## Lung metabolites after 8 weeks of treadmill endurance training in male F344 rats

Adult male Fischer 344 rats ran on a treadmill five days a week for eight weeks. The protocol was progressive, at about 70% of their maximal oxygen uptake. Controls were handled on the same schedule on a stationary treadmill, and lungs from both groups were profiled by reversed-phase LC-MS in negative ion mode.

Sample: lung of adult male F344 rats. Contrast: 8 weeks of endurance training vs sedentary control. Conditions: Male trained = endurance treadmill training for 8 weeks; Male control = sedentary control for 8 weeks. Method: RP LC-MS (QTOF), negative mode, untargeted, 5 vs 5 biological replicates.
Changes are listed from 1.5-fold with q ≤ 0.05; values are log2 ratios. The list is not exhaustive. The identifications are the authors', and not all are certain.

Of 105 compounds tested, none was higher and 1 lower in “Male trained” than in “Male control”.

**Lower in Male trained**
• Hydroxyindoleacetic acid  -1.7, 5/5 agree

5-Hydroxyindoleacetic acid stands out, being lower in trained lungs. It is the end product of serotonin breakdown by monoamine oxidase, a pathway in which the pulmonary endothelium is especially active in clearing circulating serotonin. Trained females show a similar drop, which supports the change.